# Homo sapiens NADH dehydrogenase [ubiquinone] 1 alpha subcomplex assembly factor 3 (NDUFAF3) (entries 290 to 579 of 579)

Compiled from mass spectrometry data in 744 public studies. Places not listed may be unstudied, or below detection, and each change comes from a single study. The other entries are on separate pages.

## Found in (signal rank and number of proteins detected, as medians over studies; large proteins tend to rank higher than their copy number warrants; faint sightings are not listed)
  HPNE cells  no. 2800 of 4900 (1 study)
  brain endothelial cells  no. 3700 of 8500 (1 study)
  OCI-AML5 cells  no. 3100 of 5900 (1 study)
  iPSC-derived microglia  no. 3300 of 6700 (2 studies, 3200 to 3400)
  ChiPS4 cells  no. 2500 of 3900 (1 study)
  Caco-2 cells (Homo sapiens with Severe acute respiratory syndrome coronavirus 2)  no. 3100 of 5900 (2 studies, 2300 to 4000)
  mesenchymal stem cells  no. 3400 of 6800 (3 studies, 1700 to 4900)
  cardiac endothelial cells  no. 3700 of 8400 (1 study)
  MDA-MB-468 cells  no. 2600 of 4000 (3 studies, 2100 to 3500)
  cancer cell lines  no. 3300 of 6600 (1 study)
  SU.86.86 cells  no. 3600 of 7900 (1 study)
  kidney endothelial cells  no. 3800 of 8500 (1 study)
  OCI-AML3 cells  no. 2900 of 5200 (2 studies, 2500 to 3400)
  Calu-3 cells (Homo sapiens with Severe acute respiratory syndrome coronavirus 2)  no. 3500 of 7400 (3 studies, 2100 to 4800)
  THP-1 macrophages  no. 3100 of 5500 (3 studies, 1800 to 3500)
  SK-MEL-239 cells  no. 2800 of 4700 (1 study)
  liver endothelial cells  no. 3800 of 8400 (1 study)
  gingival fibroblasts (Homo sapiens with Human alphaherpesvirus 1)  no. 3000 of 5200 (1 study)
  SKM-1 cells  no. 3200 of 6000 (1 study)
  retinal pigment epithelium  no. 3500 of 7100 (1 study)
  valve interstitial cells  no. 3700 of 7600 (1 study)
  perirhinal cortex  no. 2900 of 4900 (1 study)
  KG-1a cells  no. 3300 of 6000 (1 study)
  lung tumor  no. 3500 of 6800 (2 studies, 2300 to 4700)
  ME-1 cells  no. 3200 of 5800 (1 study)
  high-grade glioma  no. 2900 of 4600 (1 study)
  neurons  no. 3200 of 5800 (1 study)
  KG-1 cells  no. 3300 of 6000 (1 study)
  liver  no. 2900 of 4800 (12 studies, middle half 2500 to 3300)
  HPAC cells  no. 3300 of 6100 (1 study)
  A1847 cells  no. 2800 of 4400 (1 study)
  PLB-985 cells  no. 3300 of 5900 (1 study)
  brain  no. 2900 of 4500 (2 studies, 1800 to 4000)
  pancreatic tumor  no. 3800 of 7600 (1 study)
  cancer-associated fibroblasts  no. 3500 of 6700 (2 studies, 3200 to 3800)
  tumor pericytes  no. 3200 of 5600 (1 study)
  MM6 cells  no. 3300 of 5900 (1 study)
  iPSC-derived cardioids  no. 2900 of 4600 (1 study)
  glioma stem cells  no. 3600 of 7000 (1 study)
  colon  no. 3200 of 5600 (2 studies, 3100 to 3400)
  blood outgrowth endothelial cells  no. 4000 of 8300 (1 study)
  thoracic aorta  no. 3600 of 6800 (1 study)
  skin  no. 3100 of 5100 (2 studies, 2900 to 3300)
  Huh7 cells (Homo sapiens with SARS coronavirus)  no. 3500 of 6500 (1 study)
  pelvis bone marrow  no. 3200 of 5500 (1 study)
  hippocampal graft (Homo sapiens with Mus musculus)  no. 3800 of 7600 (1 study)
  vertebra  no. 3300 of 5700 (1 study)
  enteroids  no. 3500 of 6300 (1 study)
  intracellular in epithelial cells (Pseudomonas aeruginosa with Homo sapiens)  no. 2800 of 4200 (1 study)
  differentiated neural progenitor cells  no. 3400 of 5900 (1 study)
  SK-N-BE(2) cells (Homo sapiens with Human alphaherpesvirus 3)  no. 3300 of 5600 (1 study)
  BeWo b30 cells  no. 2800 of 4000 (1 study)
  kidney tubulointerstitium  no. 3600 of 6800 (1 study)
  HUVEC-CS cells  no. 3400 of 5900 (1 study)
  KBM-7 cells  no. 3800 of 7500 (1 study)
  lung microvascular endothelial cells  no. 3000 of 4600 (1 study)
  Huh7 cells (Homo sapiens with MERS coronavirus)  no. 3600 of 6900 (1 study)
  A549-ACE2 cells  no. 3300 of 5700 (2 studies, 2700 to 3900)
  pancreatic neuroendocrine neoplasm  no. 3700 of 7000 (1 study)
  DAOY cells  no. 3400 of 5900 (2 studies, 2600 to 4200)
  VL-17A cells  no. 3500 of 6100 (1 study)
  mammary xenograft tumor (Homo sapiens with Mus musculus)  no. 4000 of 8100 (1 study)
  skull  no. 3200 of 5100 (1 study)
  brain organoids (Homo sapiens with Oropouche virus)  no. 3200 of 5200 (1 study)
  KURAMOCHI cells  no. 3200 of 5100 (1 study)
  HBEC3-KT cells  no. 3000 of 4600 (1 study)
  A549-ACE2 cells (Homo sapiens with Severe acute respiratory syndrome coronavirus 2)  no. 3400 of 5700 (3 studies, 2800 to 4100)
  NCI-H929 cells  no. 4100 of 8500 (1 study)
  memory T cells  no. 3300 of 5500 (1 study)
  skin organoid epidermis  no. 3800 of 7100 (1 study)
  U-937 cells  no. 3500 of 6100 (4 studies, 1500 to 4000)
  HK-2 cells (Homo sapiens with Severe acute respiratory syndrome coronavirus 2)  no. 3000 of 4300 (1 study)
  A549 cells (Homo sapiens with Influenza B virus)  no. 3300 of 5300 (1 study)
  SNU-C5 cells (Homo sapiens with Escherichia coli)  no. 4400 of 9100 (1 study)
  Mast97 cells  no. 4300 of 8700 (1 study)
  Mono-Mac-6 cells  no. 3500 of 6000 (1 study)
  cortical organoids  no. 3600 of 6100 (1 study)
  double-positive cells  no. 3500 of 5800 (1 study)
  LS1034 cells  no. 4100 of 7900 (1 study)
  SUM159PT cells  no. 3500 of 5800 (2 studies, 3500 to 3600)
  brain microvascular endothelial cells  no. 3400 of 5300 (3 studies, 3000 to 3600)
  GAMG cells  no. 4000 of 7400 (1 study)
  pelvis  no. 3400 of 5400 (1 study)
  N/TERT keratinocytes  no. 3200 of 4700 (1 study)
  pericytes  no. 3800 of 6500 (1 study)
  NB4 cells  no. 3600 of 6000 (1 study)
  UT-7 cells  no. 3600 of 5900 (1 study)
  EOL-1 cells  no. 3600 of 5900 (1 study)
  A549-ACE2 cells (Homo sapiens with Severe acute respiratory syndrome-related coronavirus)  no. 3500 of 5700 (1 study)
  SNU-C5 cells  no. 4200 of 8000 (1 study)
  umbilical vein endothelial cells  no. 3600 of 5900 (3 studies, 2900 to 3900)
  Ewing sarcoma xenograft tumors (Homo sapiens with Mus musculus)  no. 3500 of 5600 (1 study)
  GSC456 glioblastoma stem cells  no. 3900 of 7000 (1 study)
  Burkitt lymphoma tumor  no. 3300 of 4900 (1 study)
  Capan-2 cells  no. 3300 of 4900 (1 study)
  pericytes (Homo sapiens with Human immunodeficiency virus 1 with Severe acute respiratory syndrome coronavirus 2)  no. 3800 of 6500 (1 study)
  A549-hACE2 cells  no. 3900 of 6700 (1 study)
  HPAF-II cells  no. 3400 of 4900 (1 study)
  OVCAR-8 cells  no. 3800 of 6300 (2 studies, 3700 to 4000)
  naive T cells  no. 3500 of 5400 (1 study)
  SET-2 cells  no. 3700 of 5900 (1 study)
  AML blasts  no. 3400 of 5000 (1 study)
  EBC-1 cells  no. 4100 of 7100 (1 study)
  A549-hACE2 cells (Homo sapiens with Severe acute respiratory syndrome coronavirus 2)  no. 4000 of 6700 (1 study)
  pericytes (Homo sapiens with Severe acute respiratory syndrome coronavirus 2)  no. 3900 of 6500 (1 study)
  BLM cells  no. 4300 of 7700 (1 study)
  peripheral blood AML blasts  no. 3600 of 5500 (1 study)
  NCI-H1568 cells  no. 4100 of 7200 (1 study)
  LGG275 astrocytoma cells  no. 3500 of 5300 (1 study)
  iPSC-derived neural cells  no. 4400 of 8300 (1 study)
  LNCaP AI cells  no. 4000 of 6700 (1 study)
  astrocytes (Homo sapiens with Human immunodeficiency virus 1 with Severe acute respiratory syndrome coronavirus 2)  no. 3700 of 5600 (1 study)
  lung  no. 4900 of 9800 (2 studies, 4400 to 5300)
  NALM-6 cells  no. 4400 of 8100 (1 study)
  cultured breast cell line  no. 4100 of 6900 (1 study)
  peripheral blood leukemia cells  no. 3700 of 5600 (2 studies, 3600 to 3800)
  KM12L4a cells  no. 3700 of 5600 (1 study)
  OECM-1 cells  no. 4100 of 6700 (1 study)
  foreskin fibroblasts  no. 4300 of 7200 (1 study)
  SEM cells  no. 4500 of 8100 (1 study)
  SW1990 cells  no. 4200 of 7000 (1 study)
  PNT1A cells  no. 3700 of 5300 (1 study)
  astrocytes (Homo sapiens with Severe acute respiratory syndrome coronavirus 2)  no. 3800 of 5600 (1 study)
  stem cell-derived cerebral organoids  no. 3800 of 5600 (1 study)
  astrocytes  no. 3800 of 5600 (1 study)
  U1 cells (Homo sapiens with Human immunodeficiency virus 1)  no. 4100 of 6400 (1 study)
  1321N1 cells  no. 5400 of 11000 (1 study)
  BJ-5ta cells  no. 4200 of 6400 (1 study)
  head and neck squamous cell carcinoma tumor  no. 5000 of 9200 (1 study)
  GP2d cells  no. 4100 of 6200 (1 study)
  iPSC-derived myoblasts  no. 4000 of 5700 (1 study)
  SK-MEL-147 cells  no. 4700 of 8000 (1 study)
  JJN-3 cells  no. 4900 of 8400 (1 study)
  NCI-H1975 cells  no. 4800 of 7900 (1 study)
  A549 cells (Homo sapiens with Simian adenovirus Y25 with Severe acute respiratory syndrome coronavirus 2)  no. 4300 of 6400 (1 study)
  iPSC-derived neuronal cells  no. 4800 of 7600 (1 study)
  iPSC-derived endothelial cells  no. 4500 of 6700 (1 study)
  Ewing sarcoma cells  no. 4700 of 7300 (1 study)
  embryoid bodies  no. 4700 of 7200 (1 study)
  1BR3-hTERT cells  no. 4700 of 7400 (1 study)
  Hep3B2.1-7 cells  no. 4500 of 6600 (1 study)
  synovial membrane  no. 4700 of 7000 (1 study)
  fibroblasts (Homo sapiens with Human betaherpesvirus 5)  no. 4700 of 6900 (1 study)
  BT-20 cells  no. 5300 of 8100 (1 study)
  kidney tubular epithelial cells  no. 5700 of 9200 (1 study)
  RC-K8 cells  no. 5300 of 7800 (1 study)
  ARPE-19 cells  no. 5400 of 8300 (1 study)
  iPSC-derived retinal pigment epithelium  no. 5200 of 7600 (1 study)
  MEL202 R625G-DEG cells  no. 5400 of 7900 (1 study)
  lentoid bodies  no. 5900 of 8700 (1 study)

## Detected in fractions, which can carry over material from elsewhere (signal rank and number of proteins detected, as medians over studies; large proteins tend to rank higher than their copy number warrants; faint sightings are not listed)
  K562 cells, mitochondria  no. 220 of 3100 (1 study)
  HEK293T cells, mitochondria  no. 270 of 2800 (3 studies, 210 to 350)
  K562 cells, mitochondria insoluble fraction  no. 330 of 2700 (1 study)
  HAP1 cells, mitochondria  no. 370 of 2700 (1 study)
  IMR-90 cells, insoluble fraction  no. 630 of 7300 (1 study)
  HEK293 cells, mitochondria  no. 420 of 2900 (7 studies, 290 to 780)
  induced pluripotent stem cells, mitochondria-enriched membranes  no. 620 of 3300 (1 study)
  K562 cells, mitochondria soluble fraction  no. 510 of 2200 (1 study)
  HEK293F cells, microsomes  no. 680 of 3500 (1 study)
  HCT116 cells, mitochondria  no. 650 of 2700 (1 study)
  umbilical vein endothelial cells, mitochondria  no. 700 of 2900 (1 study)
  myeloma plasma cells, cell surface  no. 600 of 2000 (1 study)
  IMR-5 cells, plasma membrane  no. 1100 of 4500 (1 study)
  neuroblastoma xenograft, plasma membrane  no. 1100 of 4300 (1 study)
  U2OS cells, mitochondrial membranes  no. 1000 of 3600 (1 study)
  SK-N-AS cells, plasma membrane  no. 1100 of 4400 (1 study)
  HEK293 cells, nucleoplasm  no. 1200 of 4000 (1 study)
  MDA-MB-231 cells, membranes  no. 1300 of 4300 (1 study)
  IMR-90 cells, soluble fraction  no. 1600 of 7100 (1 study)
  HEK293F cells, cytoplasm  no. 1500 of 5700 (1 study)
  engineered vascular tissue, ECM-enriched extract (guanidine)  no. 1800 of 7800 (1 study)
  glioblastoma cells, mitochondria-associated membranes  no. 2200 of 7500 (1 study)
  engineered vascular tissue, soluble extract  no. 2400 of 8100 (1 study)

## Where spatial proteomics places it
  mitochondrion  U2OS cells, NCI-H1568 cells, NCI-H1975 cells, NCI-H2009 cells, NCI-H727 cells, Flp-In 293 cells, MRC-5 cells, fibroblasts, HFFF2 cells, liver, HEK293 cells, SGBS adipocytes, THP-1 cells, iNeurons, A549 cells

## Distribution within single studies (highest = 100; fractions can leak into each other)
  autonomic ganglia cancer cell lines 100, prostate cancer cell lines 78, haematopoietic and lymphoid cancer cell lines 75, bone cancer cell lines 74, down to biliary tract cancer cell lines 33
  HBMEC/ciB cells plasma membrane 100, HBMEC/ciB cells crude membranes 95, hCMEC/D3 cells plasma membrane 53, hCMEC/D3 cells crude membranes 40
  HL-60 cells 100, SIG-M5 cells 53, ML-2 cells 51, RS4;11 cells 50, down to SET-2 cells 26
  G-361 cells 100, SK-MEL-3 cells 80, SK-MEL-1 cells 80, SH-4 cells 74, down to RPMI-7951 cells 49
  Kasumi-10 cells 100, ALL-PO cells 85, COG-LL-394h cells 83, HAL-01 cells 78, down to BE-13 cells 48
  TT cells 100, COR-L24 cells 53, KYSE-270 cells 45, SU.86.86 cells 41
  PLC/PRF/5 cells 100, HuH-1 cells 85, Hep3B cells 74, HLE cells 68, down to SNU-182 cells 33
  Jurkat cells 100, K562 cells 98, SK-MEL-2 cells 80, LPS141 cells 79, down to MCF7 cells 33
  PANC-1 cells 100, MIA PaCa-2 cells 80, AsPC-1 cells 47, HPAC cells 40, down to Panc 10.05 cells 19
  PLC/PRF/5 cells 100, HuH-1 cells 85, Hep3B cells 75, HLE cells 68, down to SNU-182 cells 33
  GIN31 cells 100, astrocytes 59, GIN28 cells 49, GIN8 cells 46
  JHOC-5 cells 100, A2780 cells 94, IGROV1 cells 85, SK-OV-3 cells 82, down to KURAMOCHI cells 47
  NOMO-1 cells 100, K562 cells 90, MOLM-16 cells 41
  fractions of MDA-MB-231 cells: motile vesicles 100, blebbisomes 96, large extracellular vesicles 13, small extracellular vesicles 4

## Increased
  22Rv1 prostate cancer cells vs benign RWPE-1 cells, both in MEM — human 22Rv1 prostate cancer cells vs human RWPE-1 benign prostate epithelial cells — 1.8x (n=3)
  thalidomide-degrader-resistant vs parental — human A1847 ovarian cancer cells — 1.6x (n=4)
  EBV infection (2 days) vs uninfected — primary B cells isolated from human peripheral blood and cultured — 1.4x (n=3)
  alpha variant SARS-CoV-2 (7 days) vs not infected — human Calu-3 lung adenocarcinoma cells — 1.4x (n=3)
  cortical organoids (IDMA medium) vs undifferentiated iPSCs — 10-week cortical organoids differentiated from human induced pluripotent stem cells vs human induced pluripotent stem cells (UCLiOO017-A-1 line) — 1.6x (n=3)
  cortical organoids (BrainPhys medium) vs undifferentiated iPSCs — 10-week cortical organoids differentiated from human induced pluripotent stem cells vs human induced pluripotent stem cells (UCLiOO017-A-1 line) — 2.7x (n=3)
  rosiglitazone vs solvent control — adipocytes differentiated in culture from stromal vascular fraction cells of human subcutaneous adipose tissue — 4.6x (n=7)
  14 days on 2D polystyrene vs day 0 — CD34-positive hematopoietic stem cells from mobilized peripheral blood of healthy donors, expanded in vitro — 1.8x (n=4)
  14 days on 3D PDMS scaffolds vs day 0 — CD34-positive hematopoietic stem cells from mobilized peripheral blood of healthy donors, expanded in vitro — 1.7x (n=4)
  serum-free substitute vs fetal bovine serum at seeding, 1 week culture — 3D spheroids of primary human hepatocytes — 1.5x (n=4)
  simvastatin (25 µM, 48 h) vs vehicle control — human HepG2 cells — 2.1x (n=3, technical repeats)
  HCMV infection (72 h) vs mock, in wild-type cells — human HFF-1 foreskin fibroblasts — 1.5x (n=4)
  Torin2 (24 h) vs DMSO — human HMC3 microglial cells — 1.5x (n=3)
  PHLDA1 silencing vs control shRNA — human IMR-32 neuroblastoma cells stably transduced with shRNA lentivirus — 1.6x (n=5)
  Inflachromene (5 days) vs untreated — proliferative early-passage human IMR90 lung fibroblasts — 1.5x (n=3)
  Ngn2-induced neurons (18 days) vs hiPSCs — human hiPSC-derived Ngn2-induced neurons vs human hiPSCs — 1.9x (n=2)
  day 8 vs day 0 of neuronal differentiation — H9 human embryonic stem cells differentiating into induced neurons by NGN2 induction — 1.4x (n=2)
  day 10 vs day 0 of neuronal differentiation — H9 human embryonic stem cells differentiating into induced neurons by NGN2 induction — 1.6x (n=2)
  ATG12 knockout vs wild type — day-12 induced neurons derived from human H9 embryonic stem cells — 1.3x (n=3)
  9 days of differentiation vs undifferentiated iPSCs — human iPSC-derived NGN2-induced glial-free excitatory neurons (igNeurons) differentiated from iPSCs — 1.9x (n=3)
  day 40 neurons vs undifferentiated iPSCs — human iPSC-derived NGN2-induced glial-free excitatory neurons (igNeurons) differentiated from iPSCs — 3.1x (n=3)
  day 14 of neuronal induction vs undifferentiated iPSCs — human iPSC-derived cells carrying doxycycline-inducible NGN2, cultured feeder-free — 1.7x (n=3)
  day 60 vs day 5 of maturation, wild type — human iPSC-derived cardiomyocytes — 4.9x (n=3)
  day 60 vs day 5 of maturation, cTnC D65A mutant — human iPSC-derived cardiomyocytes — 110x (n=3)
  day 7 of neuronal differentiation vs undifferentiated iPSCs — human KOLF2.1J iPSCs differentiated into neurons in culture — 2.4x (n=5)
  day 10 of neuronal differentiation vs undifferentiated iPSCs — human KOLF2.1J iPSCs differentiated into neurons in culture — 2.8x (n=5)
  day 14 of neuronal differentiation vs undifferentiated iPSCs — human KOLF2.1J iPSCs differentiated into neurons in culture — 3.1x (n=5)
  day 21 of neuronal differentiation vs undifferentiated iPSCs — human KOLF2.1J iPSCs differentiated into neurons in culture — 2.5x (n=5)
  day 28 of neuronal differentiation vs undifferentiated iPSCs — human KOLF2.1J iPSCs differentiated into neurons in culture — 1.6x (n=5)
  lung tumor vs normal tumor-adjacent tissue — lung tissue of non-small cell lung cancer patients — 1.5x (n=25)
  tamoxifen-resistant (TAMR) vs parental, both serum-starved and unstimulated — human MCF7 breast cancer cells — 1.7x (n=3)
  formalin-fixed paraffin-embedded vs fresh frozen preservation — WHO grade I meningioma tumour tissue from patients — 1.6x (n=8)
  E14 (1 µM, 18 h) vs DMSO — human MM.1S multiple myeloma cells — 1.9x (n=4)
  day 120 vs day 40 in hSYN1::dTomato+ neurons — hSYN1::dTomato-positive cells FACS-sorted from telencephalic organoids grown from human H9 dual reporter stem cells — 1.4x (n=3)
  day 59 duct-like organoids vs day 13 pancreatic progenitors — pancreatic cells differentiated in vitro from human embryonic stem cell line HUES8 — 1.7x (n=3)
  rosiglitazone vs DMSO (8 days) — in vitro differentiated human SGBS adipocytes — 1.7x (n=3)
  differentiation for 10 days vs undifferentiated, wild type — human SH-SY5Y neuroblastoma cells — 2.1x (n=3)
  MZ1-resistant vs parental — human SUM159 breast cancer cells — 1.5x (n=4)
  MVA infection (12 h) vs mock-infected (12 h) — PMA-differentiated human THP-1 macrophages — 1.6x (n=2)
  MVA infection with cytosine arabinoside (12 h) vs mock-infected (12 h) — PMA-differentiated human THP-1 macrophages — 1.5x (n=2)
  DON vs untreated — human U937 promonocytic cells — 1.4x (n=3)
  DON plus prostratin vs untreated — human U937 promonocytic cells — 1.5x (n=3)

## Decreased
  prototypic OROV BeAn infection vs mock — brain organoids derived from human induced pluripotent stem cells — 1.7x (n=3)
  BT-549 triple-negative breast cancer cells vs non-tumorigenic MCF-10A cells — human BT-549 breast cancer cells vs human MCF-10A breast epithelial cells — 1.8x (n=9)
  hESC-macrophage engraftment vs no macrophages, day 14 — engineered cardiac microtissues from human embryonic stem cell-derived cardiomyocytes and fibroblasts — 1.6x (n=9)
  GC7 vs untreated — human DU145 prostate cancer cells — 2.1x (n=3)
  GTPBP8 knockout vs wild type — mitochondria isolated from human HEK293 cells — 1.7x (n=3)
  COX6B1 knockout vs wild type — human HEK293 cells — 1.9x (n=3)
  NDUFAF4 knockout vs wild type — human HEK293T cells — 2.3x (n=3)
  PNPLA3-I148M vs wild-type PNPLA3, both treated with oleic acid for 16 h — human Hep3B hepatoma cells with endogenous PNPLA3 (HiBiT-tagged) — 1.3x (n=8)
  HNF4A DNA-binding domain deletion vs wild type, at day 9 — hepatic progenitor cells (day 9 of differentiation) derived from human embryonic stem cells — 1.8x (n=4)
  HNF4A DNA-binding domain deletion vs wild type, at day 16 — immature hepatocytes (day 16 of differentiation) derived from human embryonic stem cells — 2x (n=4)
  25 µM mitragynine (24 h) vs DMSO vehicle — human HT-29 colorectal adenocarcinoma cells — 1.8x (n=5)
  50 µM mitragynine (24 h) vs DMSO vehicle — human HT-29 colorectal adenocarcinoma cells — 1.6x (n=5)
  passage 0 vs day 17 of differentiation — human induced pluripotent stem cells differentiated into keratinocytes in culture — 1.5x (n=5)
  day 4 of differentiation vs day 0 iPSCs — human Ff-I01 iPSCs differentiated into hepatocyte-like cells in 2D culture — 1.6x (n=2)
  day 7 of differentiation vs day 0 iPSCs — human Ff-I01 iPSCs differentiated into hepatocyte-like cells in 2D culture — 1.4x (n=3)
  day 9 of differentiation vs day 0 iPSCs — human Ff-I01 iPSCs differentiated into hepatocyte-like cells in 2D culture — 1.7x (n=3)
  day 11 of differentiation vs day 0 iPSCs — human Ff-I01 iPSCs differentiated into hepatocyte-like cells in 2D culture — 1.5x (n=3)
  chronic BRAF-inhibitor resistant vs parental, both DMSO-treated — human K029A melanoma cells — 1.8x (n=3)
  MYLIP knockdown vs non-targeting control — lysosomes isolated by Lyso-IP from human K562 CRISPRi cells (total lysosomal extract) — 1.5x (n=3)
  ATP6V1E1 knockdown vs non-targeting control — lysosomes isolated by Lyso-IP from human K562 CRISPRi cells (total lysosomal extract) — 1.7x (n=3)
  100 nM CG-428 (2 h) vs DMSO — human KM-12 colorectal cancer cells — 1.8x (n=3)
  100 nM CG-428 (6 h) vs DMSO — human KM-12 colorectal cancer cells — 2.9x (n=3)
  TR-57 (150 nM, 48 h) vs DMSO vehicle — human MDA-MB-231 triple-negative breast cancer cells — 8.9x (n=11)
  MDA-MB-231 triple-negative breast cancer cells vs non-tumorigenic MCF-10A cells — human MDA-MB-231 breast cancer cells vs human MCF-10A breast epithelial cells — 2.1x (n=9)
  5 uM brequinar (7 days) vs DMSO — human PaTu-8902 pancreatic cancer cells — 1.4x (n=3)
  STAU1 knockdown vs control — human RD embryonal rhabdomyosarcoma cells — 2.2x (n=3)
  day 3 vs day 0 of neuronal induction, 2D culture — human ReNcell neural stem cells differentiated into neurons — 1.6x (n=2)
  day 8 vs day 0 of neuronal induction, 2D culture — human ReNcell neural stem cells differentiated into neurons — 2.1x (n=2)
  day 18 vs day 0 of neuronal induction, 2D culture — human ReNcell neural stem cells differentiated into neurons — 1.8x (n=2)
  day 8 vs day 0 of neuronal induction, 3D culture — human ReNcell neural stem cells differentiated into neurons — 1.4x (n=2)
  day 18 vs day 0 of neuronal induction, 3D culture — human ReNcell neural stem cells differentiated into neurons — 1.4x (n=2)
  50 nM IMP1088 for 18 h vs DMSO — membrane protein fraction (Triton X-114 detergent phase) of human SHEP21N neuroblastoma cells — 2.1x (n=3)
  oscillatory shear stress vs static — human umbilical vein endothelial cells (HUVEC) cultured under flow or static conditions — 1.5x (n=4)

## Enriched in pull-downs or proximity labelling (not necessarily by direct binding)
  3xFLAG-AMBRA1 pull-down vs 3xFLAG alone — anti-FLAG pull-downs from human BT-12 atypical teratoid rhabdoid tumor cells — 4.1x (n=5)
  3xFLAG-AMBRA1 pull-down vs 3xFLAG alone, both with pevonedistat — anti-FLAG pull-downs from human CHLA-266 atypical teratoid rhabdoid tumor cells — 2.7x (n=5)
  NDUFA9 pull-down vs mitochondrial-targeted control, empty vector, DMSO — streptavidin pull-downs of mitochondrial fractions from human cultured cells expressing TurboID (BF) fusions — 2.5x (n=3)
  SH-SZT2 pull-down (starved) vs SH-GFP pull-down — anti-Strep pull-downs from human HEK293 Flp-In T-REx cells inducibly expressing SH-tagged bait — 18x (n=6)
  FLAG-SFXN4 pull-down vs control pull-down — anti-FLAG pull-downs from human HEK293 cells — 16x (n=3)
  EPHB6-BirA*-FLAG pull-down vs YFP-BirA*-FLAG control — streptavidin pull-downs from human Flp-In T-REx HEK293 cells expressing BirA* fusion proteins, treated with tetracycline and biotin — quantified only in EPHB6 bait (n=3)
  COX4-FLAG pull-down vs untagged control — anti-FLAG pull-downs from human HEK293 cells — quantified only in COX4-FLAG WT (n=3)
  MTS-APEX2 labelling pull-down vs negative control — streptavidin pull-downs of biotin-labelled proteins from human HEK293 cells expressing mitochondrial matrix-targeted APEX2 — 24x (n=3)
  anti-SSBP1 antibody vs control IgG — antibody-guided proximity-labeling pull-downs from human HEK293T cells — 5.2x (n=3)
  Af1521 beads vs empty beads, with wild-type PARP14 expressed — Af1521 macrodomain pull-downs from human HEK293T cells expressing YFP-PARP14 vs empty control-bead pull-downs from human HEK293T cells expressing YFP-PARP14 — 3.1x (n=5, technical repeats)
  Af1521 beads vs empty beads, with macrodomain 1 mutant PARP14 expressed — Af1521 macrodomain pull-downs from human HEK293T cells expressing YFP-PARP14 vs empty control-bead pull-downs from human HEK293T cells expressing YFP-PARP14 — 3x (n=5, technical repeats)
  Flag-p62 pull-down vs empty vector pull-down — anti-Flag pull-downs from human HEK293T cells — quantified only in Flag-p62 (n=3)
  AFG3L2-His pull-down vs cells without His-tagged bait — anti-His pull-downs from human HEK293T Flp-In T-REx cells after DSP cross-linking and digitonin lysis — 4.7x (n=4)
  AFG3L2 E408Q-His pull-down vs cells without His-tagged bait — anti-His pull-downs from human HEK293T Flp-In T-REx cells after DSP cross-linking and digitonin lysis — 3.4x (n=4)
  TLR7 probe vs IgG control — streptavidin pull-downs of cell-surface proximity-labelled human MEL562 melanoma cells — 5.5x (n=3)
  673A-Ald probe pull-down vs DMSO no-probe control — streptavidin pull-downs from human cells with doxycycline-induced NRAS Q61R expression after 14 days of senescence induction — quantified only in 673A-Ald probe (n=4)

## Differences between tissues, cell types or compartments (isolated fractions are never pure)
  density fraction 7 (mitochondria-enriched EVs) vs fraction 4 (endo-lysosomal-enriched EVs) — extracellular vesicles isolated by density gradient from postmortem brain tissue of individuals with Alzheimer's disease — 4.2x higher (n=8)
  density fraction 8 vs fraction 1 — extracellular vesicles isolated by density gradient from postmortem brain tissue of individuals with Alzheimer's disease — 4.6x higher (n=5)
  membrane/organelle fraction vs cytosol, resting cells — Homo sapiens CD4+ T cells — 4.5x higher (n=3)
  cultured fibroblasts vs cultured keratinocytes — Homo sapiens — 2.4x lower (n=5)
  HBMEC/ciB vs hCMEC/D3 plasma membrane — Homo sapiens plasma membrane — 1.7x higher (n=3)
  HLE cells vs PH5CH hepatocytes — Homo sapiens — 1.6x higher (n=3)
  KURAMOCHI vs NIHOVCAR3 cells — Homo sapiens — 1.6x lower (n=6)
  MoVes vs small EVs — extracellular vesicles from human MDA-MB-231 breast cancer cells — 24x higher (n=3)
  nucleus vs whole cell input — human neural stem cells — 1.6x lower (n=4)
  hSYN1::dTomato+ neurons vs SOX2::EGFP+ progenitors at day 90 — Homo sapiens — 1.7x higher (n=3)
  hSYN1::dTomato+ neurons vs SOX2::EGFP+ progenitors at day 120 — Homo sapiens — 1.6x higher (n=3)